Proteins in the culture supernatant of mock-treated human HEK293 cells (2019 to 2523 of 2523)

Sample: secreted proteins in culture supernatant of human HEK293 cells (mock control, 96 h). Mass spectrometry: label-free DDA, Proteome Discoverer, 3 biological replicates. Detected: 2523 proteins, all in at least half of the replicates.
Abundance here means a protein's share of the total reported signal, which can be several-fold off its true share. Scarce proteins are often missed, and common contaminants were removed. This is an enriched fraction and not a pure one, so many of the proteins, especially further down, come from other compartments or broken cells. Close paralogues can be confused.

2019. ARFIP2 [P53365]; 11 ppm
2020. BIRC6 [Q9NR09]; 11 ppm
2021. PGM2L1 [Q6PCE3]; 11 ppm
2022. HS3ST3A1 [Q9Y663]; 11 ppm
2023. CDK6 [Q00534]; 11 ppm
2024. DNAJC21 [Q5F1R6]; 11 ppm
2025. POLR2E [P19388]; 11 ppm
2026. EDC4 [Q6P2E9]; 11 ppm
2027. LIMD1 [Q9UGP4]; 11 ppm
2028. CARM1 [Q86X55]; 11 ppm
2029. STK26 [Q9P289]; 11 ppm
2030. NAGLU [P54802]; 11 ppm
2031. SCYL2 [Q6P3W7]; 11 ppm
2032. CLN5 [O75503]; 11 ppm
2033. MFAP1 [P55081]; 11 ppm
2034. AP3B1 [O00203]; 11 ppm
2035. AIMP2 [Q13155]; 11 ppm
2036. XRN2 [Q9H0D6]; 11 ppm
2037. PRCC [Q92733]; 11 ppm
2038. TXNL4A [P83876]; 11 ppm
2039. THBS1 [P07996]; 11 ppm
2040. SNX27 [Q96L92]; 11 ppm
2041. GGPS1 [O95749]; 11 ppm
2042. NT5C3B [Q969T7]; 11 ppm
2043. CMTR1 [Q8N1G2]; 11 ppm
2044. TOX4 [O94842]; 11 ppm
2045. ACTBL2 [Q562R1]; 11 ppm, seen in 2 of 3
2046. POLR2A [P24928]; 11 ppm
2047. CYB5R3 [P00387]; 11 ppm, seen in 2 of 3
2048. WFS1 [O76024]; 11 ppm
2049. UBE2E3 [Q969T4]; 11 ppm
2050. BRCC3 [P46736]; 11 ppm
2051. LPP [Q93052]; 10 ppm
2052. UAP1 [Q16222]; 10 ppm
2053. FNBP4 [Q8N3X1]; 10 ppm
2054. PPIL3 [Q9H2H8]; 10 ppm
2055. DVL2 [O14641]; 10 ppm
2056. RPN1 [P04843]; 10 ppm
2057. NOP56 [O00567]; 10 ppm
2058. LANCL2 [Q9NS86]; 10 ppm
2059. RSF1 [Q96T23]; 10 ppm
2060. DHX36 [Q9H2U1]; 10 ppm
2061. TBC1D15 [Q8TC07]; 10 ppm
2062. THSD4 [Q6ZMP0]; 10 ppm
2063. CHST11 [Q9NPF2]; 10 ppm
2064. USP47 [Q96K76]; 10 ppm
2065. QNG1 [Q5T6V5]; 10 ppm
2066. EMILIN1 [Q9Y6C2]; 10 ppm
2067. NELFE [P18615]; 10 ppm
2068. GPRIN1 [Q7Z2K8]; 10 ppm
2069. CORO1A [P31146]; 10 ppm
2070. PPP4R3A [Q6IN85]; 10 ppm
2071. HSPA13 [P48723]; 10 ppm
2072. NME3 [Q13232]; 10 ppm
2073. POMGNT1 [Q8WZA1]; 10 ppm
2074. CUL4A [Q13619]; 10 ppm
2075. PDE12 [Q6L8Q7]; 10 ppm
2076. SYMPK [Q92797]; 9.9 ppm
2077. TBCC [Q15814]; 9.9 ppm
2078. MCRIP1 [C9JLW8]; 9.9 ppm
2079. VPS25 [Q9BRG1]; 9.9 ppm
2080. GPC3 [P51654]; 9.9 ppm
2081. GPC4 [O75487]; 9.8 ppm
2082. BOD1L1 [Q8NFC6]; 9.8 ppm
2083. SCAMP3 [O14828]; 9.8 ppm
2084. SMYD5 [Q6GMV2]; 9.8 ppm
2085. CCDC117 [Q8IWD4]; 9.8 ppm
2086. UBE2G1 [P62253]; 9.7 ppm
2087. EFL1 [Q7Z2Z2]; 9.7 ppm
2088. LENG1 [Q96BZ8]; 9.7 ppm
2089. GSK3B [P49841]; 9.7 ppm
2090. POLA2 [Q14181]; 9.7 ppm
2091. FMR1 [Q06787]; 9.7 ppm
2092. BACC1 [Q8IXM2]; 9.6 ppm
2093. METTL2B [Q6P1Q9]; 9.6 ppm
2094. RBP1 [P09455]; 9.6 ppm
2095. DCUN1D1 [Q96GG9]; 9.6 ppm
2096. RAB5B [P61020]; 9.6 ppm
2097. SETD3 [Q86TU7]; 9.4 ppm
2098. CPOX [P36551]; 9.4 ppm
2099. RAB3GAP2 [Q9H2M9]; 9.4 ppm
2100. ADO [Q96SZ5]; 9.4 ppm, seen in 2 of 3
2101. LRRC8E [Q6NSJ5]; 9.4 ppm
2102. FLII [Q13045]; 9.4 ppm
2103. ZC3H18 [Q86VM9]; 9.3 ppm
2104. LSM1 [O15116]; 9.3 ppm, seen in 2 of 3
2105. PANK4 [Q9NVE7]; 9.3 ppm
2106. TUBA1C [Q9BQE3]; 9.3 ppm, seen in 2 of 3
2107. NCBP1 [Q09161]; 9.2 ppm, seen in 2 of 3
2108. RFTN1 [Q14699]; 9.2 ppm
2109. SEC24B [O95487]; 9.1 ppm
2110. REEP5 [Q00765]; 9.1 ppm, seen in 2 of 3
2111. SIRT5 [Q9NXA8]; 9 ppm
2112. POLR2D [O15514]; 9 ppm
2113. ARID1A [O14497]; 9 ppm
2114. SH3PXD2B [A1X283]; 8.9 ppm
2115. MYEF2 [Q9P2K5]; 8.9 ppm
2116. STK10 [O94804]; 8.9 ppm
2117. TKFC [Q3LXA3]; 8.9 ppm
2118. STXBP1 [P61764]; 8.9 ppm
2119. ZNF326 [Q5BKZ1]; 8.8 ppm
2120. STXBP2 [Q15833]; 8.8 ppm
2121. SH3GLB2 [Q9NR46]; 8.8 ppm
2122. HEXIM1 [O94992]; 8.8 ppm
2123. KAT7 [O95251]; 8.8 ppm
2124. TBC1D5 [Q92609]; 8.7 ppm
2125. ASCC2 [Q9H1I8]; 8.7 ppm
2126. PSME4 [Q14997]; 8.7 ppm
2127. PAPLN [O95428]; 8.7 ppm
2128. MGAT2 [Q10469]; 8.7 ppm
2129. ETFA [P13804]; 8.6 ppm, seen in 2 of 3
2130. GSTA4 [O15217]; 8.6 ppm
2131. ERC1 [Q8IUD2]; 8.6 ppm
2132. OPA1 [O60313]; 8.6 ppm
2133. PKN1 [Q16512]; 8.5 ppm
2134. TERF2IP [Q9NYB0]; 8.5 ppm
2135. CMAS [Q8NFW8]; 8.5 ppm
2136. HMOX2 [P30519]; 8.4 ppm
2137. DSP [P15924]; 8.4 ppm
2138. CPSF1 [Q10570]; 8.4 ppm
2139. OSBPL1A [Q9BXW6]; 8.4 ppm
2140. RNF114 [Q9Y508]; 8.3 ppm
2141. GMNN [O75496]; 8.3 ppm
2142. RBM28 [Q9NW13]; 8.3 ppm
2143. AGO2 [Q9UKV8]; 8.3 ppm
2144. WDR48 [Q8TAF3]; 8.2 ppm
2145. FXR2 [P51116]; 8.2 ppm
2146. IFT25 [Q9Y547]; 8.1 ppm
2147. GAPVD1 [Q14C86]; 8.1 ppm
2148. CHST3 [Q7LGC8]; 8.1 ppm
2149. ZC3H15 [Q8WU90]; 8.1 ppm
2150. PPCDC [Q96CD2]; 8.1 ppm
2151. RILPL1 [Q5EBL4]; 8.1 ppm
2152. FTL [P02792]; 8.1 ppm, seen in 2 of 3
2153. FIP1L1 [Q6UN15]; 8.1 ppm
2154. TCF20 [Q9UGU0]; 8.1 ppm
2155. TRMT1 [Q9NXH9]; 8.1 ppm
2156. GAMT [Q14353]; 8.1 ppm
2157. CWF19L1 [Q69YN2]; 8.1 ppm
2158. PRKRA [O75569]; 8 ppm
2159. SMN1 [Q16637]; 8 ppm, seen in 2 of 3
2160. GALK1 [P51570]; 8 ppm
2161. XPO4 [Q9C0E2]; 8 ppm
2162. SCYL1 [Q96KG9]; 8 ppm
2163. RTCA [O00442]; 8 ppm
2164. FAM120A [Q9NZB2]; 7.9 ppm
2165. STAG2 [Q8N3U4]; 7.9 ppm
2166. SNAP29 [O95721]; 7.9 ppm
2167. KYAT3 [Q6YP21]; 7.9 ppm
2168. SOD2 [P04179]; 7.9 ppm
2169. GLTP [Q9NZD2]; 7.9 ppm
2170. LARP4 [Q71RC2]; 7.9 ppm
2171. SRP19 [P09132]; 7.9 ppm
2172. RIF1 [Q5UIP0]; 7.8 ppm
2173. USP24 [Q9UPU5]; 7.8 ppm
2174. LLGL1 [Q15334]; 7.8 ppm
2175. PPP1R9B [Q96SB3]; 7.8 ppm
2176. SKIC2/EEF2 [Q15477]; 7.7 ppm
2177. FHL3 [Q13643]; 7.6 ppm
2178. ADGRG6 [Q86SQ4]; 7.6 ppm
2179. CSK [P41240]; 7.6 ppm
2180. C9orf78 [Q9NZ63]; 7.6 ppm
2181. RRM2B/RRM2 [Q7LG56]; 7.6 ppm
2182. PRKG1 [Q13976]; 7.5 ppm
2183. BCL7C [Q8WUZ0]; 7.5 ppm
2184. DLGAP5 [Q15398]; 7.5 ppm
2185. PALS2 [Q9NZW5]; 7.5 ppm
2186. MAP7D1 [Q3KQU3]; 7.4 ppm
2187. IK [Q13123]; 7.4 ppm
2188. UBE3A [Q05086]; 7.4 ppm
2189. IDH2 [P48735]; 7.4 ppm
2190. C1orf174 [Q8IYL3]; 7.4 ppm
2191. OGFR [Q9NZT2]; 7.4 ppm
2192. WDR5 [P61964]; 7.3 ppm
2193. RRAGC [Q9HB90]; 7.3 ppm
2194. PLBD2 [Q8NHP8]; 7.3 ppm
2195. HMGA2 [P52926]; 7.2 ppm
2196. KDM3B [Q7LBC6]; 7.2 ppm
2197. RHOG [P84095]; 7.2 ppm
2198. RAB23 [Q9ULC3]; 7.2 ppm
2199. PPIE [Q9UNP9]; 7.2 ppm
2200. PQBP1 [O60828]; 7.1 ppm, seen in 2 of 3
2201. STX10 [O60499]; 7.1 ppm
2202. SETX/DNAJA1 [Q7Z333]; 7.1 ppm
2203. EPN1 [Q9Y6I3]; 7.1 ppm
2204. ELAC2 [Q9BQ52]; 7 ppm
2205. NUP62 [P37198]; 7 ppm
2206. NUB1 [Q9Y5A7]; 6.9 ppm
2207. SDK2 [Q58EX2]; 6.9 ppm
2208. RBMXL1 [Q96E39]; 6.9 ppm
2209. C8orf33 [Q9H7E9]; 6.9 ppm
2210. SMARCA1 [P28370]; 6.9 ppm
2211. POLR2B [P30876]; 6.8 ppm, seen in 2 of 3
2212. CASK [O14936]; 6.8 ppm
2213. ADAMTSL4 [Q6UY14]; 6.8 ppm
2214. TMOD1 [P28289]; 6.8 ppm
2215. CPNE1 [Q99829]; 6.8 ppm
2216. QDPR [P09417]; 6.8 ppm, seen in 2 of 3
2217. NCAPH [Q15003]; 6.8 ppm
2218. RPUSD2 [Q8IZ73]; 6.7 ppm
2219. VGF [O15240]; 6.7 ppm
2220. PSMG2 [Q969U7]; 6.7 ppm
2221. DTNBP1 [Q96EV8]; 6.7 ppm
2222. TXNDC9 [O14530]; 6.7 ppm
2223. THYN1 [Q9P016]; 6.7 ppm
2224. CDK4 [P11802]; 6.7 ppm
2225. NECAP2 [Q9NVZ3]; 6.7 ppm
2226. NABP2 [Q9BQ15]; 6.6 ppm
2227. STRBP [Q96SI9]; 6.6 ppm
2228. PBK [Q96KB5]; 6.6 ppm
2229. KPNA3 [O00505]; 6.6 ppm
2230. GBF1 [Q92538]; 6.5 ppm
2231. CFDP1 [Q9UEE9]; 6.5 ppm
2232. PLOD2 [O00469]; 6.5 ppm
2233. ANKFY1 [Q9P2R3]; 6.5 ppm
2234. AP3M1 [Q9Y2T2]; 6.5 ppm
2235. TRAFD1 [O14545]; 6.5 ppm
2236. SIRT2 [Q8IXJ6]; 6.4 ppm
2237. SNX4 [O95219]; 6.4 ppm
2238. PSMG4 [Q5JS54]; 6.4 ppm
2239. L3HYPDH [Q96EM0]; 6.4 ppm
2240. TYMS [P04818]; 6.3 ppm
2241. NGLY1 [Q96IV0]; 6.3 ppm
2242. WIPF2 [Q8TF74]; 6.2 ppm, seen in 2 of 3
2243. FHOD1 [Q9Y613]; 6.2 ppm
2244. PARVA [Q9NVD7]; 6.2 ppm
2245. OCRL [Q01968]; 6.2 ppm
2246. GSK3A [P49840]; 6.2 ppm
2247. EML2 [O95834]; 6.1 ppm
2248. UPP1 [Q16831]; 6.1 ppm
2249. TOR1AIP1 [Q5JTV8]; 6.1 ppm
2250. PHF3 [Q92576]; 6 ppm
2251. CPSF2 [Q9P2I0]; 6 ppm, seen in 2 of 3
2252. TOP1 [P11387]; 6 ppm
2253. OTULIN [Q96BN8]; 6 ppm, seen in 2 of 3
2254. SSU72 [Q9NP77]; 6 ppm
2255. PUS7 [Q96PZ0]; 5.9 ppm
2256. PPP1R10 [Q96QC0]; 5.9 ppm
2257. C1S [P09871]; 5.9 ppm, seen in 2 of 3
2258. AGAP3 [Q96P47]; 5.9 ppm
2259. EIF2D [P41214]; 5.9 ppm
2260. BOP1 [Q14137]; 5.8 ppm
2261. GTPBP1 [O00178]; 5.8 ppm
2262. WDFY1 [Q8IWB7]; 5.8 ppm
2263. EPHA2 [P29317]; 5.8 ppm
2264. LETM1 [O95202]; 5.8 ppm, seen in 2 of 3
2265. CCDC93 [Q567U6]; 5.8 ppm
2266. UPF3B [Q9BZI7]; 5.8 ppm
2267. MYBBP1A [Q9BQG0]; 5.8 ppm, seen in 2 of 3
2268. WASH6P [Q9NQA3]; 5.7 ppm
2269. ACAT1 [P24752]; 5.7 ppm
2270. RNASEH2C [Q8TDP1]; 5.7 ppm
2271. STAT5B [P51692]; 5.7 ppm
2272. HIRIP3 [Q9BW71]; 5.7 ppm
2273. RPRD1A [Q96P16]; 5.7 ppm
2274. DPH3 [Q96FX2]; 5.6 ppm
2275. ATG4B [Q9Y4P1]; 5.6 ppm
2276. EIF4E2 [O60573]; 5.6 ppm
2277. BCCIP [Q9P287]; 5.6 ppm
2278. CHLSN [Q9BRJ6]; 5.6 ppm
2279. NAT10 [Q9H0A0]; 5.6 ppm
2280. NOP16 [Q9Y3C1]; 5.5 ppm
2281. AMPD2 [Q01433]; 5.5 ppm
2282. COL9A3 [Q14050]; 5.5 ppm
2283. BAG4 [O95429]; 5.5 ppm
2284. TP53I3 [Q53FA7]; 5.5 ppm
2285. KLC2 [Q9H0B6]; 5.4 ppm
2286. SNRNP40 [Q96DI7]; 5.4 ppm
2287. UBR7 [Q8N806]; 5.4 ppm
2288. OAT [P04181]; 5.4 ppm
2289. IRF2BP2 [Q7Z5L9]; 5.4 ppm
2290. SRGAP2 [O75044]; 5.4 ppm
2291. CCAR1 [Q8IX12]; 5.4 ppm
2292. LXN [Q9BS40]; 5.3 ppm
2293. SCAF4 [O95104]; 5.3 ppm
2294. DIS3L2 [Q8IYB7]; 5.2 ppm
2295. MPZL1 [O95297]; 5.2 ppm
2296. C12orf57 [Q99622]; 5.2 ppm
2297. TAF15 [Q92804]; 5.2 ppm
2298. MMTAG2 [Q9BU76]; 5.2 ppm
2299. AKT1S1 [Q96B36]; 5.1 ppm
2300. QTRT1 [Q9BXR0]; 5.1 ppm
2301. CFAP36 [Q96G28]; 5.1 ppm
2302. FURIN [P09958]; 5.1 ppm, seen in 2 of 3
2303. ERO1A [Q96HE7]; 5.1 ppm, seen in 2 of 3
2304. NHERF2 [Q15599]; 5.1 ppm
2305. GRHPR [Q9UBQ7]; 5.1 ppm
2306. RAB5A [P20339]; 5.1 ppm
2307. CDK12 [Q9NYV4]; 5.1 ppm
2308. CEP41 [Q9BYV8]; 5.1 ppm
2309. RFX1 [P22670]; 5 ppm
2310. GCSH [P23434]; 5 ppm
2311. CAMSAP3 [Q9P1Y5]; 5 ppm
2312. ZWINT [O95229]; 4.9 ppm
2313. IFT27 [Q9BW83]; 4.9 ppm
2314. UHRF1 [Q96T88]; 4.9 ppm
2315. PTPRD [P23468]; 4.9 ppm
2316. MYLK/MAPK9/MAPK14 [Q15746]; 4.8 ppm
2317. RTN4 [Q9NQC3]; 4.8 ppm
2318. AKAP8L [Q9ULX6]; 4.8 ppm
2319. RSU1 [Q15404]; 4.8 ppm
2320. USP39 [Q53GS9]; 4.8 ppm
2321. ZNF598 [Q86UK7]; 4.8 ppm
2322. ATAD3B [Q5T9A4]; 4.8 ppm
2323. HS6ST3 [Q8IZP7]; 4.8 ppm, seen in 2 of 3
2324. UQCRB [P14927]; 4.7 ppm, seen in 2 of 3
2325. DCK [P27707]; 4.7 ppm
2326. MICALL1 [Q8N3F8]; 4.7 ppm
2327. FN3KRP [Q9HA64]; 4.6 ppm
2328. RDH13 [Q8NBN7]; 4.6 ppm
2329. PMF1 [Q6P1K2]; 4.6 ppm
2330. KIF5C [O60282]; 4.6 ppm
2331. ASRGL1 [Q7L266]; 4.6 ppm
2332. RAE1 [P78406]; 4.6 ppm
2333. RNF20 [Q5VTR2]; 4.6 ppm
2334. CCDC12 [Q8WUD4]; 4.5 ppm
2335. TIMM9 [Q9Y5J7]; 4.5 ppm
2336. RSRC1 [Q96IZ7]; 4.5 ppm
2337. C1QL1 [O75973]; 4.5 ppm
2338. SDE2 [Q6IQ49]; 4.5 ppm, seen in 2 of 3
2339. TMED2 [Q15363]; 4.5 ppm
2340. RABGAP1L [Q5R372]; 4.4 ppm, seen in 2 of 3
2341. SPATS2 [Q86XZ4]; 4.4 ppm
2342. GPRASP2 [Q96D09]; 4.4 ppm, seen in 2 of 3
2343. MEGF10 [Q96KG7]; 4.4 ppm
2344. IFIT5 [Q13325]; 4.4 ppm
2345. SMARCA4 [P51532]; 4.3 ppm
2346. ITSN1 [Q15811]; 4.3 ppm
2347. GGA2 [Q9UJY4]; 4.3 ppm
2348. IPO8 [O15397]; 4.3 ppm
2349. WDR44 [Q5JSH3]; 4.3 ppm
2350. POLD1 [P28340]; 4.3 ppm
2351. RBM39 [Q14498]; 4.2 ppm
2352. LRRC57 [Q8N9N7]; 4.2 ppm, seen in 2 of 3
2353. AP1S1 [P61966]; 4.2 ppm
2354. UNG [P13051]; 4.2 ppm
2355. PWP1 [Q13610]; 4.2 ppm, seen in 2 of 3
2356. BCAT1 [P54687]; 4.2 ppm
2357. MAN1C1 [Q9NR34]; 4.2 ppm
2358. SNX9 [Q9Y5X1]; 4.2 ppm
2359. THOC2 [Q8NI27]; 4.2 ppm
2360. GSTK1 [Q9Y2Q3]; 4.1 ppm, seen in 2 of 3
2361. STAU2 [Q9NUL3]; 4.1 ppm
2362. KDM1A [O60341]; 4.1 ppm
2363. ZNF511 [Q8NB15]; 4.1 ppm
2364. HMGN3 [Q15651]; 4.1 ppm
2365. NTN1 [O95631]; 4.1 ppm
2366. RABEPK [Q7Z6M1]; 4.1 ppm, seen in 2 of 3
2367. RANBP9 [Q96S59]; 4 ppm
2368. SON [P18583]; 4 ppm
2369. TOP2B [Q02880]; 3.9 ppm
2370. CHRAC1 [Q9NRG0]; 3.9 ppm, seen in 2 of 3
2371. AKAP1 [Q92667]; 3.9 ppm
2372. CHAMP1 [Q96JM3]; 3.9 ppm
2373. LSM14B [Q9BX40]; 3.8 ppm
2374. HOOK1 [Q9UJC3]; 3.8 ppm
2375. PRKAA1 [Q13131]; 3.8 ppm
2376. CHST12 [Q9NRB3]; 3.8 ppm
2377. SAP30BP [Q9UHR5]; 3.8 ppm
2378. CLEC11A [Q9Y240]; 3.7 ppm
2379. AAK1 [Q2M2I8]; 3.7 ppm
2380. SP1 [P08047]; 3.7 ppm, seen in 2 of 3
2381. TRMT6 [Q9UJA5]; 3.7 ppm
2382. SPTBN2 [O15020]; 3.7 ppm
2383. STK24/STK26 [Q9Y6E0]; 3.7 ppm
2384. RAD21 [O60216]; 3.6 ppm, seen in 2 of 3
2385. ELOA [Q14241]; 3.6 ppm
2386. CDC23 [Q9UJX2]; 3.6 ppm, seen in 2 of 3
2387. NAPG [Q99747]; 3.5 ppm
2388. GATAD2B [Q8WXI9]; 3.5 ppm, seen in 2 of 3
2389. CYB5A [P00167]; 3.5 ppm
2390. STAT3 [P40763]; 3.5 ppm
2391. NOSIP [Q9Y314]; 3.5 ppm
2392. PHACTR4 [Q8IZ21]; 3.4 ppm
2393. CHAF1A [Q13111]; 3.4 ppm
2394. ATXN2 [Q99700]; 3.4 ppm
2395. CWC27 [Q6UX04]; 3.4 ppm, seen in 2 of 3
2396. CMSS1 [Q9BQ75]; 3.4 ppm
2397. TIMP3 [P35625]; 3.4 ppm, seen in 2 of 3
2398. TBL1XR1 [Q9BZK7]; 3.4 ppm
2399. POLR1G [O15446]; 3.4 ppm
2400. SETD7 [Q8WTS6]; 3.4 ppm
2401. DDX24 [Q9GZR7]; 3.3 ppm
2402. WDR82 [Q6UXN9]; 3.3 ppm
2403. COMMD10 [Q9Y6G5]; 3.3 ppm, seen in 2 of 3
2404. SELENBP1 [Q13228]; 3.3 ppm
2405. GRWD1 [Q9BQ67]; 3.3 ppm
2406. CNOT10 [Q9H9A5]; 3.3 ppm
2407. DHPS [P49366]; 3.2 ppm, seen in 2 of 3
2408. CCNK [O75909]; 3.2 ppm
2409. ANKRD40 [Q6AI12]; 3.2 ppm
2410. SPEN [Q96T58]; 3.2 ppm
2411. HIBCH [Q6NVY1]; 3.1 ppm
2412. ARL3 [P36405]; 3.1 ppm, seen in 2 of 3
2413. CCDC9 [Q9Y3X0]; 3.1 ppm, seen in 2 of 3
2414. MRC2 [Q9UBG0]; 3.1 ppm
2415. TJP2 [Q9UDY2]; 3.1 ppm, seen in 2 of 3
2416. IGFBP3 [P17936]; 3.1 ppm, seen in 2 of 3
2417. RNF14 [Q9UBS8]; 3 ppm
2418. ENOPH1 [Q9UHY7]; 3 ppm
2419. C17orf75 [Q9HAS0]; 3 ppm
2420. NT5C2 [P49902]; 3 ppm
2421. DIDO1 [Q9BTC0]; 2.9 ppm
2422. TNRC6B [Q9UPQ9]; 2.9 ppm
2423. NUBP1 [P53384]; 2.9 ppm
2424. DPF2 [Q92785]; 2.9 ppm
2425. SAFB2 [Q14151]; 2.9 ppm
2426. NCK2 [O43639]; 2.8 ppm, seen in 2 of 3
2427. CDHR1 [Q96JP9]; 2.8 ppm
2428. INF2 [Q27J81]; 2.8 ppm
2429. CLASP1 [Q7Z460]; 2.8 ppm, seen in 2 of 3
2430. RELA [Q04206]; 2.8 ppm
2431. PARN [O95453]; 2.8 ppm
2432. KIF1A/KIF1B [Q12756]; 2.8 ppm, seen in 2 of 3
2433. TJP1 [Q07157]; 2.8 ppm
2434. SUPT6H [Q7KZ85]; 2.8 ppm
2435. THTPA [Q9BU02]; 2.8 ppm, seen in 2 of 3
2436. PCTP [Q9UKL6]; 2.7 ppm, seen in 2 of 3
2437. GINS4 [Q9BRT9]; 2.7 ppm
2438. MAP1S [Q66K74]; 2.7 ppm
2439. TXNDC16 [Q9P2K2]; 2.7 ppm
2440. MZT2B [Q6NZ67]; 2.7 ppm
2441. GOLGA4 [Q13439]; 2.7 ppm
2442. SRPRB [Q9Y5M8]; 2.7 ppm
2443. FAM20B [O75063]; 2.7 ppm
2444. GOLGB1 [Q14789]; 2.7 ppm
2445. RSRC2 [Q7L4I2]; 2.7 ppm
2446. RBM15 [Q96T37]; 2.7 ppm
2447. PRPF39 [Q86UA1]; 2.7 ppm, seen in 2 of 3
2448. SCAF11 [Q99590]; 2.6 ppm
2449. EXOC4 [Q96A65]; 2.6 ppm
2450. LARP4B [Q92615]; 2.6 ppm, seen in 2 of 3
2451. CLIP1 [P30622]; 2.6 ppm, seen in 2 of 3
2452. PREPL [Q4J6C6]; 2.5 ppm, seen in 2 of 3
2453. HID1 [Q8IV36]; 2.5 ppm
2454. PTK2 [Q05397]; 2.5 ppm, seen in 2 of 3
2455. GCFC2 [P16383]; 2.4 ppm
2456. DNAJC17 [Q9NVM6]; 2.4 ppm, seen in 2 of 3
2457. MAP3K7 [O43318]; 2.4 ppm
2458. ACAP2 [Q15057]; 2.4 ppm
2459. ABI1 [Q8IZP0]; 2.4 ppm, seen in 2 of 3
2460. PPP3R1 [P63098]; 2.3 ppm, seen in 2 of 3
2461. ANXA11 [P50995]; 2.3 ppm
2462. TIPIN [Q9BVW5]; 2.2 ppm, seen in 2 of 3
2463. TPST1 [O60507]; 2.2 ppm
2464. RBBP6 [Q7Z6E9]; 2.2 ppm
2465. OGFOD1 [Q8N543]; 2.1 ppm
2466. PPP1R11 [O60927]; 2.1 ppm
2467. PIP4K2B [P78356]; 2.1 ppm
2468. SRRM1 [Q8IYB3]; 2 ppm, seen in 2 of 3
2469. SH3BGRL3 [Q9H299]; 2 ppm, seen in 2 of 3
2470. RIMOC1 [A6NDU8]; 2 ppm
2471. BORCS6 [Q96GS4]; 2 ppm, seen in 2 of 3
2472. MDN1 [Q9NU22]; 1.9 ppm
2473. LBR [Q14739]; 1.9 ppm, seen in 2 of 3
2474. RRP15 [Q9Y3B9]; 1.9 ppm
2475. ATF7IP [Q6VMQ6]; 1.8 ppm
2476. C5orf22 [Q49AR2]; 1.7 ppm
2477. PXN [P49023]; 1.7 ppm, seen in 2 of 3
2478. AP3D1 [O14617]; 1.7 ppm, seen in 2 of 3
2479. MTA1 [Q13330]; 1.7 ppm, seen in 2 of 3
2480. DNAJC3 [Q13217]; 1.7 ppm, seen in 2 of 3
2481. ZC3HC1 [Q86WB0]; 1.7 ppm
2482. RNF40 [O75150]; 1.6 ppm, seen in 2 of 3
2483. TBC1D13 [Q9NVG8]; 1.6 ppm, seen in 2 of 3
2484. BRD2 [P25440]; 1.6 ppm, seen in 2 of 3
2485. PELO [Q9BRX2]; 1.6 ppm, seen in 2 of 3
2486. WAPL [Q7Z5K2]; 1.5 ppm, seen in 2 of 3
2487. IRF2BPL [Q9H1B7]; 1.5 ppm, seen in 2 of 3
2488. UTRN [P46939]; 1.5 ppm
2489. ZNF787 [Q6DD87]; 1.5 ppm
2490. MICB [Q29980]; 1.4 ppm
2491. EYA3 [Q99504]; 1.4 ppm, seen in 2 of 3
2492. METTL3 [Q86U44]; 1.4 ppm, seen in 2 of 3
2493. PI4KB [Q9UBF8]; 1.4 ppm, seen in 2 of 3
2494. GCC2 [Q8IWJ2]; 1.3 ppm, seen in 2 of 3
2495. PKIB [Q9C010]; 1.3 ppm
2496. BCL2L13 [Q9BXK5]; 1.3 ppm, seen in 2 of 3
2497. RACGAP1 [Q9H0H5]; 1.2 ppm, seen in 2 of 3
2498. SRSF4 [Q08170]; 1.2 ppm
2499. MON2 [Q7Z3U7]; 1.2 ppm
2500. ZC3H11A [O75152]; 1.2 ppm
2501. MED29 [Q9NX70]; 1.2 ppm, seen in 2 of 3
2502. POLDIP3 [Q9BY77]; 1.2 ppm, seen in 2 of 3
2503. APBB1 [O00213]; 1.1 ppm, seen in 2 of 3
2504. USP48 [Q86UV5]; 1.1 ppm, seen in 2 of 3
2505. EDC3 [Q96F86]; 1 ppm, seen in 2 of 3
2506. OTUD4 [Q01804]; 1 ppm, seen in 2 of 3
2507. MAP4K4 [O95819]; 0.99 ppm
2508. TOP2A [P11388]; 0.95 ppm, seen in 2 of 3
2509. STIM1 [Q13586]; 0.91 ppm, seen in 2 of 3
2510. RFX5 [P48382]; 0.89 ppm, seen in 2 of 3
2511. WASHC4 [Q2M389]; 0.69 ppm
2512. PPFIA1 [Q13136]; 0.69 ppm, seen in 2 of 3
2513. RCOR3 [Q9P2K3]; 0.67 ppm
2514. FAM91A1 [Q658Y4]; 0.57 ppm
2515. CC2D1A [Q6P1N0]; 0.54 ppm
2516. SPECC1L [Q69YQ0]; 0.53 ppm
2517. ZNF638 [Q14966]; 0.43 ppm
2518. SURF6 [O75683]; 0.42 ppm, seen in 2 of 3
2519. ZNF330 [Q9Y3S2]; 0.38 ppm
2520. GGA3 [Q9NZ52]; 0.36 ppm, seen in 2 of 3
2521. OXR1 [Q8N573]; 0.31 ppm, seen in 2 of 3
2522. FOXK1 [P85037]; 0.21 ppm, seen in 2 of 3
2523. SCAMP1 [O15126]; 0.079 ppm, seen in 2 of 3